## GFPT1 Glutamine--fructose-6-phosphate aminotransferase [isomerizing] 1, Sus scrofa [F1SPM6]

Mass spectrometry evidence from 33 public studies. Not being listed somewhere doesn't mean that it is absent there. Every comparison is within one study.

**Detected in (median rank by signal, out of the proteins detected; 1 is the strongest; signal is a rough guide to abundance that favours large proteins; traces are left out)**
- IPEC-J2 cells [#110 of 2000 (1 study)]
- IPEC-J2 cells (Sus scrofa with Salmonella enterica) [#110 of 2100 (1 study)]
- jejunum (Sus scrofa domesticus with Porcine epidemic diarrhea virus) [#92 of 1300 (1 study)]
- cecum [#160 of 3500 (1 study)]
- stomach pylorus [#160 of 3000 (1 study)]
- distal colon [#190 of 3200 (1 study)]
- jejunum [#120 of 1300 (1 study)]
- duodenum [#210 of 3500 (1 study)]
- articular cartilage [#89 of 520 (1 study)]
- proximal colon [#230 of 3500 (1 study)]
- ileum [#240 of 3300 (1 study)]
- endometrium [#380 of 5100 (1 study)]
- pituitary gland [#470 of 6400 (1 study)]
- pancreas [#480 of 6500 (2 studies, 400 to 560)]
- stomach fundus [#300 of 2400 (1 study)]
- vocal fold [#250 of 1600 (1 study)]
- jejunum [#390 of 3500 (1 study)]
- anterior pituitary cells [#590 of 6400 (1 study)]
- pancreatic ductal organoids [#790 of 8300 (1 study)]
- liver [#550 of 3700 (2 studies, 420 to 690)]
- granulosa cells [#630 of 3700 (2 studies, 430 to 830)]
- peripheral blood mononuclear cells [#600 of 2800 (1 study)]
- small intestine submucosa [#450 of 1300 (1 study)]
- lung upper lobe [#800 of 2900 (1 study)]
- lung lower lobe [#860 of 3200 (1 study)]
- artery [#820 of 2100 (1 study)]
- lung [#1200 of 4600 (1 study)]
- breast [#860 of 2200 (1 study)]
- airway leukocytes [#990 of 2400 (1 study)]
- lung [#1400 of 4200 (2 studies, 950 to 1700)]
- oocytes [#860 of 1700 (1 study)]
- kidney [#1500 of 3300 (1 study)]
- cerebral cortex [#1900 of 4600 (1 study)]
- left atrium [#2300 of 5200 (1 study)]
- right ventricle [#2300 of 5000 (1 study)]
- right atrium [#2300 of 5200 (1 study)]
- skeletal muscle [#1900 of 3000 (1 study)]
- caudate nucleus [#2400 of 5100 (1 study)]
- left ventricle [#2500 of 5000 (1 study)]
- heart left ventricle [#2100 of 3500 (1 study)]
- longissimus dorsi muscle [#2700 of 5100 (1 study)]

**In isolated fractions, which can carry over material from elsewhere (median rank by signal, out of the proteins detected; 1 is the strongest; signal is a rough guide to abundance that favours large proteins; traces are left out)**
- gastric parietal cells, tubulovesicles [#340 of 2400 (1 study)]
- seminal plasma, extracellular vesicles [#320 of 1700 (2 studies, 220 to 420)]
- gastric parietal cells, stimulation-associated vesicles [#420 of 2400 (1 study)]
- liver, cytosol [#350 of 1300 (1 study)]
- liver, microsomes [#400 of 1600 (1 study)]

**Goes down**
- 6 months vs 0 months old, small-body Lijiang pigs [longissimus dorsi muscle of small-body Lijiang pigs]: 1.5-fold (n=3)